## Uncharacterized RING finger protein C32D5.10 (C32D5.10) in Caenorhabditis elegans

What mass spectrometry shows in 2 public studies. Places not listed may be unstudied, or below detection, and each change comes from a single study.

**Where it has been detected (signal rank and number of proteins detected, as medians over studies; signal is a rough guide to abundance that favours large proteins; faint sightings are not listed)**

- young adult	#2700 of 5400 (1 study)

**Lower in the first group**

- cisplatin (300 ug/ml, 6 h) vs untreated, in 1-day-old adult Caenorhabditis elegans wild-type worms: 1.6x (n=4)
- cisplatin (300 ug/ml, 6 h) vs untreated, in sek-1 mutants, in 1-day-old adult Caenorhabditis elegans sek-1 mutant worms: 1.3x (n=4)

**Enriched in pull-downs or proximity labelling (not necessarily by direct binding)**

- DAF-16::TurboID pull-down in daf-2(e1370) vs control line pull-down, in streptavidin pull-downs of biotinylated proteins from whole Caenorhabditis elegans animals: quantified only in DAF-16 daf-2 (n=3)